# Arabidopsis thaliana Transport inhibitor response 1-like protein (At5g49980)

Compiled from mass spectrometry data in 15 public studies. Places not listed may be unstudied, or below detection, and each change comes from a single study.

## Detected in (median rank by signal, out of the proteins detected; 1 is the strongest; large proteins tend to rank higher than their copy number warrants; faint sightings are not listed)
root: rank 2500 of 6600 (5 studies, 2300 to 4000)
seedling: rank 2800 of 5400 (7 studies, 2300 to 3000)
whole plant: rank 3000 of 4900 (3 studies, 2300 to 3000)
seed: rank 4100 of 7800 (1 study)

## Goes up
carbon starvation vs control with carbon — Arabidopsis thaliana Col-0 plants — 1.7-fold (n=4)
carbon starvation vs control with carbon, in atg5 knockout — Arabidopsis thaliana plants — 1.6-fold (n=4)
carbon starvation vs control with carbon, in atg8 nine-gene mutant — Arabidopsis thaliana plants — 2-fold (n=4)